**DAD1 Dolichyl-diphosphooligosaccharide--protein glycosyltransferase subunit DAD1 in Gallus gallus**

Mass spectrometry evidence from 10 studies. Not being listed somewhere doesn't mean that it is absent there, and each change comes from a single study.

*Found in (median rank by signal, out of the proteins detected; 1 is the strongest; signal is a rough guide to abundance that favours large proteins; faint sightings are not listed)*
midbrain; no. 690 of 5800 (1 study)
liver; no. 710 of 5300 (1 study)
DT40 cells; no. 1200 of 5100 (2 studies, 880 to 1500)
brain; no. 1300 of 6300 (1 study)
DF-1 cells (Gallus gallus with Infectious bursal disease virus); no. 1100 of 2900 (1 study)
chondrogenic micromass culture; no. 1600 of 5900 (1 study)
embryonic fibroblasts; no. 1000 of 2300 (1 study)
DF-1 cells; no. 1200 of 2800 (1 study)
bursa of Fabricius (Gallus gallus with Reticuloendotheliosis virus); no. 2900 of 5600 (1 study)

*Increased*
day 15 vs day 1 of chondrogenic culture — chondrogenic micromass cultures from chicken embryonic limb bud chondroprogenitor cells — 1.6x (n=3)
day 6 vs day 1 of chondrogenic culture — chondrogenic micromass cultures from chicken embryonic limb bud chondroprogenitor cells — 1.6x (n=3)

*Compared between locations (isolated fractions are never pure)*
migrasomes (collagen) vs cell body — Gallus gallus embryo cells — 4.7x higher (n=3)